Mus musculus Epcam (Epithelial cell adhesion molecule)

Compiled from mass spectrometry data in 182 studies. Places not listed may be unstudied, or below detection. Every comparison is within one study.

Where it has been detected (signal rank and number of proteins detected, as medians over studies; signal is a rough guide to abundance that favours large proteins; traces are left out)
  intestinal epithelial cells	no. 78 of 7300 (1 study)
  small intestine epithelium	no. 85 of 4200 (2 studies, 66 to 100)
  colon epithelial cells	no. 110 of 4700 (5 studies, 57 to 490)
  distal colon	no. 160 of 6000 (1 study)
  intestinal villus	no. 79 of 1000 (1 study)
  colon epithelium (Mus musculus with Citrobacter rodentium)	no. 200 of 6300 (1 study)
  intestinal organoids	no. 180 of 4600 (3 studies, 93 to 230)
  Paneth cells (Mus musculus with Salmonella enterica)	no. 180 of 4600 (1 study)
  Paneth cells	no. 190 of 4600 (1 study)
  proximal colon	no. 220 of 5900 (1 study)
  pancreatic cancer organoids	no. 210 of 5100 (1 study)
  intestinal crypt (Paneth cell-enriched)	no. 95 of 1000 (1 study)
  colon	no. 170 of 3300 (12 studies, middle half 150 to 350)
  cecum	no. 220 of 4200 (1 study)
  pancreatic epithelial cells	no. 260 of 5400 (1 study)
  jejunum	no. 280 of 4500 (4 studies, 170 to 340)
  intestine	no. 320 of 6000 (4 studies, 240 to 490)
  ileum (Mus musculus with Schistosoma mansoni)	no. 140 of 1100 (1 study)
  ileum	no. 170 of 1600 (3 studies, 130 to 310)
  colon absorptive progenitor cells	no. 190 of 1600 (1 study)
  colon enterocytes	no. 200 of 1500 (1 study)
  colon crypt stem cells	no. 210 of 1600 (1 study)
  submandibular gland	no. 330 of 3900 (1 study)
  colon tuft cells	no. 160 of 830 (1 study)
  colon secretory progenitor cells	no. 220 of 1100 (1 study)
  feces (microbial community with Mus musculus)	no. 120 of 310 (3 studies, 55 to 220)
  intestinal juice	no. 140 of 360 (1 study)
  blastocyst	no. 570 of 4200 (5 studies, 160 to 2100)
  pancreas	no. 740 of 7000 (3 studies, 660 to 1000)
  small cell lung cancer cells	no. 730 of 5700 (1 study)
  prostate	no. 540 of 3100 (2 studies, 430 to 650)
  colon (Mus musculus with Citrobacter rodentium)	no. 760 of 4700 (1 study)
  sublingual gland	no. 700 of 3900 (1 study)
  colonic mucus	no. 440 of 1500 (1 study)
  cortical thymic epithelial cells	no. 630 of 2900 (1 study)
  feces	no. 380 of 990 (1 study)
  intestinal dendritic cells	no. 290 of 580 (1 study)
  kidney medullary cells	no. 800 of 4200 (1 study)
  pancreatic beta cells	no. 690 of 2700 (2 studies, 470 to 920)
  small intestine	no. 1000 of 6000 (2 studies, 90 to 2000)
  lacrimal gland	no. 560 of 1500 (1 study)
  glomerulus	no. 940 of 4100 (2 studies, 400 to 1500)
  cecal submucosal edema	no. 670 of 2100 (1 study)
  sperm	no. 960 of 4200 (3 studies, 920 to 1700)
  LM3 cells	no. 1200 of 5800 (1 study)
  mIMCD-3 cells	no. 1200 of 5100 (2 studies, 830 to 1500)
  intestinal crypts	no. 1000 of 3800 (2 studies, 220 to 1800)
  intestinal smooth muscle	no. 550 of 960 (1 study)
  mammary tumor cells	no. 950 of 2800 (2 studies, 650 to 1200)
  liver-recruited macrophages	no. 1400 of 4600 (1 study)
  kidney cortex	no. 850 of 1700 (1 study)
  kidney	no. 1500 of 5100 (25 studies, middle half 1100 to 1900)
  trachea	no. 780 of 1300 (1 study)
  EpH4 cells	no. 930 of 1800 (1 study)
  mini-oocytes	no. 1800 of 6000 (1 study)
  pancreatic islets	no. 1800 of 5900 (5 studies, 390 to 2400)
  large intestine	no. 2000 of 7300 (1 study)
  CGR8 cells	no. 2000 of 6000 (1 study)
  neural stem cells	no. 1500 of 3100 (1 study)
  skin	no. 2100 of 5400 (2 studies, 1100 to 3000)
  alveolar type 2 cells	no. 1800 of 3700 (1 study)
  morula	no. 1700 of 3300 (1 study)
  kidney tubules	no. 2300 of 6100 (2 studies)
  lung	no. 2200 of 5000 (17 studies, middle half 1600 to 3300)
  embryo	no. 2300 of 5700 (1 study)
  thymus	no. 3100 of 7900 (2 studies, 3000 to 3100)
  posterior presomitic mesoderm	no. 3200 of 7400 (1 study)
  gastruloids	no. 2800 of 5500 (1 study)
  lung tumor	no. 2700 of 5000 (2 studies, 2200 to 3200)
  MIN6 cells	no. 3600 of 8300 (1 study)
  embryonic stem cells	no. 2700 of 4900 (16 studies, middle half 1700 to 3300)
  spermatocytes	no. 3300 of 7000 (1 study)
  stomach	no. 3700 of 8000 (2 studies, 3600 to 3900)
  anterior presomitic mesoderm	no. 3600 of 7500 (1 study)
  mammary xenograft tumor (Homo sapiens with Mus musculus)	no. 4000 of 8100 (1 study)
  embryo head	no. 4100 of 7400 (1 study)
  somites	no. 4200 of 7500 (1 study)
  brain	no. 5200 of 11000 (1 study)
  kidney glomerulus	no. 4900 of 8800 (1 study)
  testis	no. 5400 of 8900 (2 studies, 3400 to 7300)
  glomeruli	no. 5700 of 9700 (1 study)
  pluripotent stem cells	no. 4900 of 7000 (1 study)
  spinal cord macrophages	no. 5800 of 8400 (1 study)

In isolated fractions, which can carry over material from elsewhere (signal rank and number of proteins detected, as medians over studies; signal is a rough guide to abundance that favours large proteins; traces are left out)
  4T1 cells, small extracellular vesicles	no. 110 of 3300 (2 studies, 57 to 160)
  intestinal organoids, mitochondria	no. 120 of 2700 (1 study)
  intestine, integral membranes	no. 110 of 1900 (1 study)
  4T1 cells, microvesicles	no. 140 of 460 (1 study)
  4T1 cells, extracellular vesicles	no. 220 of 1100 (1 study)
  TKE2 cells, extracellular vesicles	no. 230 of 1200 (1 study)
  pancreas, soluble fraction	no. 520 of 4000 (1 study)
  kidney, integral membranes	no. 410 of 1700 (1 study)
  SCLC cells, extracellular vesicles	no. 580 of 2300 (1 study)
  lung, extracellular vesicles	no. 640 of 2600 (1 study)
  kidney, extracted fraction	no. 620 of 2300 (1 study)

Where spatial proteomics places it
  plasma membrane	E14TG2a cells

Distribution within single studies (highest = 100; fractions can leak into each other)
  blastocyst 100, morula 5
  kidney 100, liver 4, brain 3
  intestinal villus 100, intestinal crypt (Paneth cell-enriched) 98, intestinal smooth muscle 12
  kidney 100, lung 92
  blastocyst 100, 4-cell embryo 28, morula 20
  kidney 100, brain 30, liver 29
  large intestine 100, small intestine 93, kidney 30, lung 26, down to stomach 13
  posterior presomitic mesoderm 100, anterior presomitic mesoderm 65, somites 43
  olfactory bulb 100
  fractions of 4T1 cells: small extracellular vesicles 100, motile vesicles 98, 2800 g pellet 74, large extracellular vesicles 59, down to blebbisomes 37

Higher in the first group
  LPS + IL-4 stimulation vs naive [primary B cells from mouse lymph nodes, activated in culture]: quantified only in LPS + IL-4 (n=3)
  activated vs naive [primary B cells from mouse lymph nodes]: quantified only in Activated control (n=3)
  LPS and IL-4 (24 h) vs naive [CD19+ B cells sorted from lymph nodes of adult C57BL/6 mice]: quantified only in LPS + IL-4 (n=3)
  blastocyst vs full-grown oocyte [blastocysts from C57BL/6J female x PWK/PhJ male mice, cultured in vitro from 8-cell embryos vs full-grown oocytes of C57BL/6J female mice]: quantified only in Blastocyst (n=2)
  Dot1l knockout vs wild type [mouse CD8 T cells activated and expanded in culture for 8 days]: quantified only in Dot1l KO (n=4)
  SGC-0946 vs DMSO [mouse CD8 T cells activated and expanded in culture for 8 days]: quantified only in SGC-0946 (n=4)
  day 3 vs day 0 of reprogramming, wild-type [mouse embryonic fibroblasts and early iPSC colonies during reprogramming with Yamanaka factors]: quantified only in WT day 3 (n=3)
  24 h of epiblast-like cell induction vs untreated [mouse embryonic stem cells (E14TG2a) differentiated towards epiblast-like cells]: 5.5x (n=4)
  48 h of epiblast-like cell induction vs untreated [mouse embryonic stem cells (E14TG2a) differentiated towards epiblast-like cells]: 12x (n=4)
  72 h of epiblast-like cell induction vs untreated [mouse embryonic stem cells (E14TG2a) differentiated towards epiblast-like cells]: 17x (n=4)
  serum/LIF steady state vs 2iL ground state [mouse E14Tg2a embryonic stem cells]: 2.9x (n=3)
  epiblast-like stem cells (72 h) vs 2iL ground state [mouse E14Tg2a embryonic stem cells]: 5.9x (n=3)
  2iL to serum/LIF for 1 day vs 2iL [mouse E14Tg2a embryonic stem cells]: 2.3x (n=3)
  2iL to serum/LIF for 3 days vs 2iL [mouse E14Tg2a embryonic stem cells]: 4.3x (n=3); this study has 4 more such comparisons
  mTOR inhibitor (48 h) vs untreated [mouse E14 embryonic stem cells]: 1.9x (n=3)
  Lsd1 knockout vs wild type [mouse CCE embryonic stem cells]: 2x (n=4)
  epiblast-like cells (48 h differentiation) vs naive embryonic stem cells, both wild type [epiblast-like cells differentiated for 48 h from mouse J1 embryonic stem cells vs naive mouse J1 embryonic stem cells cultured in 2i/LIF]: 4.1x (n=3)
  48 h vs 0 h [mouse embryonic stem cell-derived gastruloids]: 1.7x (n=3)
  unilateral ureteral obstruction vs sham operation [kidney of adult mice]: 1.6x (n=5)
  hepatocyte Tsc1 knockout vs wild type [livers of adult female mice after 24 h fasting]: 1.9x (n=4)
  hepatocyte-specific Atg7 knockout vs control [cytoplasmic fraction of livers from 3-month-old C57BL/6 mice]: 11x
  hepatocyte Atg7 knockout with p62 S351A vs control [cytoplasmic fraction of livers from 3-month-old C57BL/6 mice]: 8.4x
  hypoxia vs normoxia, wild type [murine T cells]: 8.9x (n=4)

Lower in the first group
  mTOR inhibitor (5 days) vs normal E4.5 [single pre-implantation mouse embryos]: 2x (n=4)
  DSS colitis day 10 vs healthy [decellularized extracellular matrix of colon from mice]: 2.1x (n=5)
  DSS colitis day 80 vs healthy [decellularized extracellular matrix of colon from mice]: 7.6x (n=5)
  ZNG1 mutant vs wild type, both with Beng50 [cultured mouse cells with mutant ZNG1 vs cultured mouse cells with wild-type ZNG1]: 2x (n=4)
  CYLD-deficient vs wild-type, day 3 of reprogramming [mouse embryonic fibroblasts and early iPSC colonies during reprogramming with Yamanaka factors]: 1.6x (n=3)
  CYLD-deficient vs wild-type, day 4 of reprogramming [mouse embryonic fibroblasts and early iPSC colonies during reprogramming with Yamanaka factors]: 4x (n=3)
  2i + LIF medium vs serum + LIF medium [46C mouse embryonic stem cells]: 2.8x (n=2)
  wild-type LSD1 rescue vs Lsd1 knockout [mouse CCE embryonic stem cells]: 1.9x (n=4)
  catalytic-mutant LSD1 (A540E/K662A) rescue vs Lsd1 knockout [mouse CCE embryonic stem cells]: 2x (n=4)
  96 h vs 0 h [mouse embryonic stem cell-derived gastruloids]: 2x (n=3)
  120 h vs 0 h [mouse embryonic stem cell-derived gastruloids]: 4.1x (n=3)
  Foxn1 overexpression vs GFP control, both in normoxia [cultured mouse keratinocytes co-cultured with dermal fibroblasts]: 2.1x
  Foxn1 overexpression vs GFP control, both in hypoxia [cultured mouse keratinocytes co-cultured with dermal fibroblasts]: 1.8x
  bleomycin vs saline, in Vcan heterozygous mice [lung tissue of mice]: 1.8x (n=3)
  bleomycin (21 days) vs PBS, in wild type [lung of adult C57BL/6J mice]: 1.3x (n=3)
  Tmed6 knockdown vs control [mouse MIN6 pancreatic beta-cells]: 1.5x (n=4)
  postnatal day 5 vs day 2 [oocytes isolated from mouse ovaries]: 8.8x (n=6)
  old vs young [back skin of mice]: 1.5x (n=4)
  imiquimod with vehicle gel vs vehicle gel only [back skin of adult mice]: 2x (n=6)
  IRE1 knockout vs wild type [murine T cells]: 1.5x (n=3)

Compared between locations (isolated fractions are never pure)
  big EVs vs small EVs [Mus musculus 4T1 cells]: 2.4x lower (n=3)
  FnBPA5-positive vs FnBPA5-negative regions [Salmonella-infected cecal mucosa of adult C57BL/6 mice, laser-capture microdissected, day 3 after infection]: 5.4x lower (n=4)
  crypt region (Paneth cell-enriched) vs smooth muscle [laser-capture microdissected regions of mouse small intestine]: 7.6x higher (n=3)
  kidney vs brain [Mus musculus]: 37x higher (n=2)
  kidney vs brain [Mus musculus]: 3.3x higher (n=2)
  kidney vs liver, ZT4 [Mus musculus nuclear extract]: quantified only in Kidney ZT4 (n=3)
  kidney vs liver, ZT7 [Mus musculus nuclear extract]: quantified only in Kidney ZT7 (n=3)
  kidney vs liver, ZT10 [Mus musculus nuclear extract]: quantified only in Kidney ZT10 (n=3)
  epithelial cell-enriched fraction vs whole jejunum tissue [Mus musculus]: 1.9x higher (n=9)